## Chlorocebus sabaeus ERCC6L (ERCC excision repair 6 like, spindle assembly checkpoint helicase)

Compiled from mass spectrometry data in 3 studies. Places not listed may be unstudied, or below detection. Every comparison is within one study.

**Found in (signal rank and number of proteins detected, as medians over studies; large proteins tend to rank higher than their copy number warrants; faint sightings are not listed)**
  Vero E6 cells: #1900 of 5100 (2 studies, 1200 to 2600)
  Vero E6 cells (Chlorocebus sabaeus with Severe acute respiratory syndrome coronavirus 2): #2000 of 5200 (2 studies, 1100 to 2800)
  COS-7 cells: #2700 of 7900 (1 study)